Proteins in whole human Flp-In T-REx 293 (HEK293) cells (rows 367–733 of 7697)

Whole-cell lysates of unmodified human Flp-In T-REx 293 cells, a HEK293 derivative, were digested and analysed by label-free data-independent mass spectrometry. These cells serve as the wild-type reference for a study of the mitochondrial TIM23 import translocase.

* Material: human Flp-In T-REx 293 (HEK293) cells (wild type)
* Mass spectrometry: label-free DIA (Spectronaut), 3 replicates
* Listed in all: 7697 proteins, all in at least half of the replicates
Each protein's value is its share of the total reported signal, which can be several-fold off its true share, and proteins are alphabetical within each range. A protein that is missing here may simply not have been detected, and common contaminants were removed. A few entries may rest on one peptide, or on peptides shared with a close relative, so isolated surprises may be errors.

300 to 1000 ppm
* AARS1 Alanine--tRNA ligase, cytoplasmic
* ABCE1 ATP-binding cassette sub-family E member 1
* ADH5 Alcohol dehydrogenase class-3
* ADSS2 Adenylosuccinate synthetase isozyme 2
* AK2 Adenylate kinase 2, mitochondrial
* AKR1B1 Aldo-keto reductase family 1 member B1
* ALYREF THO complex subunit 4
* ANP32E Acidic leucine-rich nuclear phosphoprotein 32 family member E
* ANXA6 Annexin A6
* AP1B1 AP-1 complex subunit beta-1
* APEX1 DNA repair nuclease/redox regulator APEX1
* ARF4 ADP-ribosylation factor 4
* ATAD3A ATPase family AAA domain-containing protein 3A
* ATIC Bifunctional purine biosynthesis protein ATIC
* BLVRA Biliverdin reductase A
* BSG Basigin
* BYSL Bystin
* BZW1 eIF5-mimic protein 2
* CAPZA1 F-actin-capping protein subunit alpha-1
* CAPZA2 F-actin-capping protein subunit alpha-2
* CCAR2 Cell cycle and apoptosis regulator protein 2
* CKMT1A Creatine kinase U-type, mitochondrial
* CLTCL1 Clathrin heavy chain 2
* CMBL Carboxymethylenebutenolidase homolog
* CSDE1 Cold shock domain-containing protein E1
* CSTB Cystatin-B
* DDX23 Probable ATP-dependent RNA helicase DDX23
* DLD Dihydrolipoyl dehydrogenase, mitochondrial
* EEF1E1 Eukaryotic translation elongation factor 1 epsilon-1
* EIF2S1 Eukaryotic translation initiation factor 2 subunit 1
* EIF2S3 Eukaryotic translation initiation factor 2 subunit 3
* EIF3D Eukaryotic translation initiation factor 3 subunit D
* EIF3E Eukaryotic translation initiation factor 3 subunit E
* EIF3I Eukaryotic translation initiation factor 3 subunit I
* EIF4H Eukaryotic translation initiation factor 4H
* EIF6 Eukaryotic translation initiation factor 6
* ERP29 Endoplasmic reticulum resident protein 29
* FARSB Phenylalanine--tRNA ligase beta subunit
* FDFT1 Squalene synthase
* FEN1 Flap endonuclease 1
* FLII Protein flightless-1 homolog
* FSCN1 Fascin
* FUBP1 Far upstream element-binding protein 1
* GARS1 Glycine--tRNA ligase
* GCN1 Stalled ribosome sensor GCN1
* GLRX3 Glutaredoxin-3
* GLUD1 Glutamate dehydrogenase 1, mitochondrial
* GMPS GMP synthase [glutamine-hydrolyzing]
* GNB2 Guanine nucleotide-binding protein G(I)/G(S)/G(T) subunit beta-2
* GOT1 Aspartate aminotransferase, cytoplasmic
* GRWD1 Glutamate-rich WD repeat-containing protein 1
* GSPT1 Eukaryotic peptide chain release factor GTP-binding subunit ERF3A
* GSR Glutathione reductase, mitochondrial
* GTPBP4 GTP-binding protein 4
* H2AC21 Histone H2A type 2-B
* HARS1 Histidine--tRNA ligase, cytoplasmic
* HDAC1 Histone deacetylase 1
* HM13 Signal peptide peptidase
* HMGA1 High mobility group protein HMG-I/HMG-Y
* HMGB2 High mobility group protein B2
* HMGB3 High mobility group protein B3
* HNRNPA0 Heterogeneous nuclear ribonucleoprotein A0
* HNRNPDL Heterogeneous nuclear ribonucleoprotein D-like
* HNRNPH3 Heterogeneous nuclear ribonucleoprotein H3
* HNRNPUL1 Heterogeneous nuclear ribonucleoprotein U-like protein 1
* HSD17B10 3-hydroxyacyl-CoA dehydrogenase type-2
* HSD17B4 Peroxisomal multifunctional enzyme type 2
* IARS1 Isoleucine--tRNA ligase, cytoplasmic
* IGF2BP1 Insulin-like growth factor 2 mRNA-binding protein 1
* IPO5 Importin-5
* IPO7 Importin-7
* KIT Mast/stem cell growth factor receptor Kit
* LAMP2 Lysosome-associated membrane glycoprotein 2
* LMAN2 Vesicular integral-membrane protein VIP36
* LRPPRC Leucine-rich PPR motif-containing protein, mitochondrial
* MARS1 Methionine--tRNA ligase, cytoplasmic
* MCM4 DNA replication licensing factor MCM4
* MCM6 DNA replication licensing factor MCM6
* MCM7 DNA replication licensing factor MCM7
* MYH10 Myosin-10
* NAMPT Nicotinamide phosphoribosyltransferase
* NAP1L1 Nucleosome assembly protein 1-like 1
* NARS1 Asparagine--tRNA ligase, cytoplasmic
* NDUFS2 NADH dehydrogenase [ubiquinone] iron-sulfur protein 2, mitochondrial
* NOP2 28S rRNA (cytosine(4447)-C(5))-methyltransferase
* NOP56 Nucleolar protein 56
* NOP58 Nucleolar protein 58
* NPEPPS Puromycin-sensitive aminopeptidase
* NSUN2 RNA cytosine C(5)-methyltransferase NSUN2
* OLA1 Obg-like ATPase 1
* PABPC4 Polyadenylate-binding protein 4
* PABPN1 Polyadenylate-binding protein 2
* PAFAH1B3 Platelet-activating factor acetylhydrolase IB subunit alpha1
* PDHA1 Pyruvate dehydrogenase E1 component subunit alpha, somatic form, mitochondrial
* PDIA4 Protein disulfide-isomerase A4
* PES1 Pescadillo homolog
* PFAS Phosphoribosylformylglycinamidine synthase
* PFKL ATP-dependent 6-phosphofructokinase, liver type
* PHB1 Prohibitin 1
* PPIF Peptidyl-prolyl cis-trans isomerase F, mitochondrial
* PPP2R1A Serine/threonine-protein phosphatase 2A 65 kDa regulatory subunit A alpha isoform
* PPP2R1B Serine/threonine-protein phosphatase 2A 65 kDa regulatory subunit A beta isoform
* PPP2R2A Serine/threonine-protein phosphatase 2A 55 kDa regulatory subunit B alpha isoform
* PRKCSH Glucosidase 2 subunit beta
* PRMT5 Protein arginine N-methyltransferase 5
* PSMA2 Proteasome subunit alpha type-2
* PSMA3 Proteasome subunit alpha type-3
* PSMA6 Proteasome subunit alpha type-6
* PSMB3 Proteasome subunit beta type-3
* PSMB6 Proteasome subunit beta type-6
* PSMC4 26S proteasome regulatory subunit 6B
* PSMC6 26S proteasome regulatory subunit 10B
* PSMD1 26S proteasome non-ATPase regulatory subunit 1
* PSMD11 26S proteasome non-ATPase regulatory subunit 11
* PSMD2 26S proteasome non-ATPase regulatory subunit 2
* PSMD3 26S proteasome non-ATPase regulatory subunit 3
* PTBP2 Polypyrimidine tract-binding protein 2
* RAC1 Ras-related C3 botulinum toxin substrate 1
* RANGAP1 Ran GTPase-activating protein 1
* RBMX RNA-binding motif protein, X chromosome
* RPA1 Replication protein A 70 kDa DNA-binding subunit
* RPL17 Large ribosomal subunit protein uL22
* RPN2 Dolichyl-diphosphooligosaccharide--protein glycosyltransferase subunit 2
* RPS24 Small ribosomal subunit protein eS24
* RRM1 Ribonucleoside-diphosphate reductase large subunit
* RRP12 RRP12-like protein
* RUVBL2 RuvB-like 2
* SAFB Scaffold attachment factor B1
* SAR1A Small COPII coat GTPase SAR1A
* SARS1 Serine--tRNA ligase, cytoplasmic
* SEPTIN2 Septin-2
* SERPINH1 Serpin H1
* SETDB1 Histone-lysine N-methyltransferase SETDB1
* SNRNP70 U1 small nuclear ribonucleoprotein 70 kDa
* SNRPD1 Small nuclear ribonucleoprotein Sm D1
* SNRPE Small nuclear ribonucleoprotein E
* SNRPF Small nuclear ribonucleoprotein F
* SRP9 Signal recognition particle 9 kDa protein
* SSR1 Translocon-associated protein subunit alpha
* ST13 Hsc70-interacting protein
* STRAP Serine-threonine kinase receptor-associated protein
* STT3A Dolichyl-diphosphooligosaccharide--protein glycosyltransferase subunit STT3A
* SUCLA2 Succinate--CoA ligase [ADP-forming] subunit beta, mitochondrial
* SUMO3 Small ubiquitin-related modifier 3
* TARDBP TAR DNA-binding protein 43
* TFAM Transcription factor A, mitochondrial
* TIMM50 Mitochondrial import inner membrane translocase subunit TIM50
* TMPO Lamina-associated polypeptide 2, isoforms beta/gamma
* TNPO1 Transportin-1
* TOP1 DNA topoisomerase 1
* TRA2B Transformer-2 protein homolog beta
* TTLL12 Tubulin--tyrosine ligase-like protein 12
* TXNDC17 Thioredoxin domain-containing protein 17
* UBE2D2 Ubiquitin-conjugating enzyme E2 D2
* UBE2E2 Ubiquitin-conjugating enzyme E2 E2
* UBE2I SUMO-conjugating enzyme UBC9
* UBE2K Ubiquitin-conjugating enzyme E2 K
* UBE2L3 Ubiquitin-conjugating enzyme E2 L3
* UBE2M NEDD8-conjugating enzyme Ubc12
* USP5 Ubiquitin carboxyl-terminal hydrolase 5
* VARS1 Valine--tRNA ligase
* VCL Vinculin
* VPS35 Vacuolar protein sorting-associated protein 35
* WARS1 Tryptophan--tRNA ligase, cytoplasmic
* XPOT Exportin-T
* YARS1 Tyrosine--tRNA ligase, cytoplasmic
* YBX1 Y-box-binding protein 1
* YBX3 Y-box-binding protein 3
* YWHAQ 14-3-3 protein theta

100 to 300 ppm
* ABCF1 ATP-binding cassette sub-family F member 1
* ACAA2 3-ketoacyl-CoA thiolase, mitochondrial
* ACAT1 Acetyl-CoA acetyltransferase, mitochondrial
* ACAT2 Acetyl-CoA acetyltransferase, cytosolic
* ACTR3 Actin-related protein 3
* AIFM1 Apoptosis-inducing factor 1, mitochondrial
* AIMP2 Aminoacyl tRNA synthase complex-interacting multifunctional protein 2
* AKR7A2 Aflatoxin B1 aldehyde reductase member 2
* ALDH7A1 Alpha-aminoadipic semialdehyde dehydrogenase
* AMPD2 AMP deaminase 2
* AP1G1 AP-1 complex subunit gamma-1
* API5 Apoptosis inhibitor 5
* APMAP Adipocyte plasma membrane-associated protein
* ARL1 ADP-ribosylation factor-like protein 1
* ARL3 ADP-ribosylation factor-like protein 3
* ARPC4 Actin-related protein 2/3 complex subunit 4
* ATP5MF ATP synthase F(0) complex subunit f, mitochondrial
* ATP5PD ATP synthase peripheral stalk subunit d, mitochondrial
* ATP6V1A V-type proton ATPase catalytic subunit A
* ATXN10 Ataxin-10
* BAG6 Large proline-rich protein BAG6
* BCAP31 B-cell receptor-associated protein 31
* BOLA2 BolA-like protein 2
* BRIX1 Ribosome biogenesis protein BRX1 homolog
* BZW2 eIF5-mimic protein 1
* CAP1 Adenylyl cyclase-associated protein 1
* CAPRIN1 Caprin-1
* CHORDC1 Cysteine and histidine-rich domain-containing protein 1
* CISD2 CDGSH iron-sulfur domain-containing protein 2
* CLUH Clustered mitochondria protein homolog
* CMPK1 UMP-CMP kinase
* CNDP2 Cytosolic non-specific dipeptidase
* COPB1 Coatomer subunit beta
* COPB2 Coatomer subunit beta'
* CORO1C Coronin-1C
* COX4I1 Cytochrome c oxidase subunit 4 isoform 1, mitochondrial
* CPNE3 Copine-3
* CSNK2A1 Casein kinase II subunit alpha
* CYB5R3 NADH-cytochrome b5 reductase 3
* DDX42 ATP-dependent RNA helicase DDX42
* DDX46 Probable ATP-dependent RNA helicase DDX46
* DDX47 Probable ATP-dependent RNA helicase DDX47
* DHX57 Putative ATP-dependent RNA helicase DHX57
* DLAT Dihydrolipoyllysine-residue acetyltransferase component of pyruvate dehydrogenase complex, mitochondrial
* DNMT1 DNA (cytosine-5)-methyltransferase 1
* DRG1 Developmentally-regulated GTP-binding protein 1
* EBNA1BP2 Probable rRNA-processing protein EBP2
* EBP 3-beta-hydroxysteroid-Delta(8),Delta(7)-isomerase
* EIF1AX Eukaryotic translation initiation factor 1A, X-chromosomal
* EIF2S2 Eukaryotic translation initiation factor 2 subunit 2
* EIF3K Eukaryotic translation initiation factor 3 subunit K
* EIF3M Eukaryotic translation initiation factor 3 subunit M
* EIF4G3 Eukaryotic translation initiation factor 4 gamma 3
* EIF5 Eukaryotic translation initiation factor 5
* EMG1 Ribosomal RNA small subunit methyltransferase NEP1
* EPHX1 Epoxide hydrolase 1
* EPRS1 Bifunctional glutamate/proline--tRNA ligase
* ETFA Electron transfer flavoprotein subunit alpha, mitochondrial
* FABP5 Fatty acid-binding protein 5
* FHL1 Four and a half LIM domains protein 1
* FKBP3 Peptidyl-prolyl cis-trans isomerase FKBP3
* FLNB Filamin-B
* FTSJ3 pre-rRNA 2'-O-ribose RNA methyltransferase FTSJ3
* FYTTD1 UAP56-interacting factor
* G3BP1 Ras GTPase-activating protein-binding protein 1
* G6PD Glucose-6-phosphate 1-dehydrogenase
* GATD3 Glutamine amidotransferase-like class 1 domain-containing protein 3, mitochondrial
* GDI1 Rab GDP dissociation inhibitor alpha
* GNL3 Guanine nucleotide-binding protein-like 3
* HDGF Hepatoma-derived growth factor
* HDGFL2 Hepatoma-derived growth factor-related protein 2
* HNRNPUL2 Heterogeneous nuclear ribonucleoprotein U-like protein 2
* HSPA4L Heat shock 70 kDa protein 4L
* IDH1 Isocitrate dehydrogenase [NADP] cytoplasmic
* IDH3A Isocitrate dehydrogenase [NAD] subunit alpha, mitochondrial
* IL6ST Interleukin-6 receptor subunit beta
* IMPDH1 Inosine-5'-monophosphate dehydrogenase 1
* IPO4 Importin-4
* IRS4 Insulin receptor substrate 4
* KIF5B Kinesin-1 heavy chain
* KIF5C Kinesin heavy chain isoform 5C
* KIFBP KIF-binding protein
* KPNA6 Importin subunit alpha-7
* KRT18 Keratin, type I cytoskeletal 18
* LAS1L Ribosomal biogenesis protein LAS1L
* LGALS3BP Galectin-3-binding protein
* LMNB1 Lamin-B1
* LONP1 Lon protease homolog, mitochondrial
* LRRC59 Leucine-rich repeat-containing protein 59
* LUC7L3 Luc7-like protein 3
* MAN2C1 Alpha-mannosidase 2C1
* METAP2 Methionine aminopeptidase 2
* MGST2 Microsomal glutathione S-transferase 2
* MRTO4 mRNA turnover protein 4 homolog
* MT-ATP6 ATP synthase F(0) complex subunit a
* MT-CO2 Cytochrome c oxidase subunit 2
* MTREX Exosome RNA helicase MTR4
* MYG1 MYG1 exonuclease
* NAA15 N-alpha-acetyltransferase 15, NatA auxiliary subunit
* NANS N-acetylneuraminate-9-phosphate synthase
* NAXE NAD(P)H-hydrate epimerase
* NMT1 Glycylpeptide N-tetradecanoyltransferase 1
* NOC2L Nucleolar complex protein 2 homolog
* NOLC1 Nucleolar and coiled-body phosphoprotein 1
* NSA2 Ribosome biogenesis protein NSA2 homolog
* NSF Vesicle-fusing ATPase
* NTMT1 N-terminal Xaa-Pro-Lys N-methyltransferase 1
* NUDT21 Cleavage and polyadenylation specificity factor subunit 5
* NUDT5 ADP-sugar pyrophosphatase
* NUP205 Nuclear pore complex protein Nup205
* NUP93 Nuclear pore complex protein Nup93
* PAFAH1B1 Platelet-activating factor acetylhydrolase IB subunit beta
* PAFAH1B2 Platelet-activating factor acetylhydrolase IB subunit alpha2
* PAIP1 Polyadenylate-binding protein-interacting protein 1
* PDCD5 Programmed cell death protein 5
* PDS5B Sister chromatid cohesion protein PDS5 homolog B
* PFDN2 Prefoldin subunit 2
* PGAM5 Serine/threonine-protein phosphatase PGAM5, mitochondrial
* PGRMC1 Membrane-associated progesterone receptor component 1
* PHF5A PHD finger-like domain-containing protein 5A
* PPAT Amidophosphoribosyltransferase
* PPM1G Protein phosphatase 1G
* PPP1CC Serine/threonine-protein phosphatase PP1-gamma catalytic subunit
* PRDX4 Peroxiredoxin-4
* PSIP1 PC4 and SFRS1-interacting protein
* PSMB4 Proteasome subunit beta type-4
* PSMB5 Proteasome subunit beta type-5
* PSMC3 26S proteasome regulatory subunit 6A
* PSMC5 26S proteasome regulatory subunit 8
* PSMD12 26S proteasome non-ATPase regulatory subunit 12
* PSMD13 26S proteasome non-ATPase regulatory subunit 13
* PSMD6 26S proteasome non-ATPase regulatory subunit 6
* PUF60 Poly(U)-binding-splicing factor PUF60
* PYM1 Partner of Y14 and mago
* RAB1A Ras-related protein Rab-1A
* RAB32 Ras-related protein Rab-32
* RAB5B Ras-related protein Rab-5B
* RALY RNA-binding protein Raly
* RBM14 RNA-binding protein 14
* RBM8A RNA-binding protein 8A
* RCC1 Regulator of chromosome condensation
* RHEB GTP-binding protein Rheb
* RPL19 Large ribosomal subunit protein eL19
* RPL21 Large ribosomal subunit protein eL21
* RPL37A Large ribosomal subunit protein eL43
* RPL38 Large ribosomal subunit protein eL38
* RPS15 Small ribosomal subunit protein uS19
* RPS29 Small ribosomal subunit protein uS14
* RRP1B Ribosomal RNA processing protein 1 homolog B
* SAE1 SUMO-activating enzyme subunit 1
* SAP18 Histone deacetylase complex subunit SAP18
* SARNP SAP domain-containing ribonucleoprotein
* SDHA Succinate dehydrogenase [ubiquinone] flavoprotein subunit, mitochondrial
* SEC13 Protein SEC13 homolog
* SEC61A1 Protein transport protein Sec61 subunit alpha isoform 1
* SLC25A1 Tricarboxylate transport protein, mitochondrial
* SLC25A6 ADP/ATP translocase 3
* SMARCA1 SWI/SNF-related matrix-associated actin-dependent regulator of chromatin subfamily A member 1
* SMC1A Structural maintenance of chromosomes protein 1A
* SMC3 Structural maintenance of chromosomes protein 3
* SMU1 WD40 repeat-containing protein SMU1
* SNRNP40 U5 small nuclear ribonucleoprotein 40 kDa protein
* SNRPA U1 small nuclear ribonucleoprotein A
* SNU13 NHP2-like protein 1
* SORD Sorbitol dehydrogenase
* SPPL3 Signal peptide peptidase-like 3
* SRP14 Signal recognition particle 14 kDa protein
* SRRT Serrate RNA effector molecule homolog
* SRSF9 Serine/arginine-rich splicing factor 9
* STAU1 Double-stranded RNA-binding protein Staufen homolog 1
* STOML2 Stomatin-like protein 2, mitochondrial
* STUB1 E3 ubiquitin-protein ligase CHIP
* SUGT1 Protein SGT1 homolog
* SULT1A1 Sulfotransferase 1A1
* SUPT5H Transcription elongation factor SPT5
* SURF4 Surfeit locus protein 4
* TBCA Tubulin-specific chaperone A
* TBL3 Transducin beta-like protein 3
* TCERG1 Transcription elongation regulator 1
* TECR Very-long-chain enoyl-CoA reductase
* TFRC Transferrin receptor protein 1
* TIMM44 Mitochondrial import inner membrane translocase subunit TIM44
* TMEM33 Transmembrane protein 33
* TOP1MT DNA topoisomerase I, mitochondrial
* TP53 Cellular tumor antigen p53
* TPP2 Tripeptidyl-peptidase 2
* TRMT112 Multifunctional methyltransferase subunit TRM112-like protein
* TXNL1 Thioredoxin-like protein 1
* TYMS Thymidylate synthase
* UBE2S Ubiquitin-conjugating enzyme E2 S
* UBE2V1 Ubiquitin-conjugating enzyme E2 variant 1
* UQCRFS1 Cytochrome b-c1 complex subunit Rieske, mitochondrial
* USP24 Ubiquitin carboxyl-terminal hydrolase 24
* VPS4A Vacuolar protein sorting-associated protein 4A
* WDR1 WD repeat-containing protein 1
* WDR3 WD repeat-containing protein 3
* YWHAG 14-3-3 protein gamma
* ZNF207 BUB3-interacting and GLEBS motif-containing protein ZNF207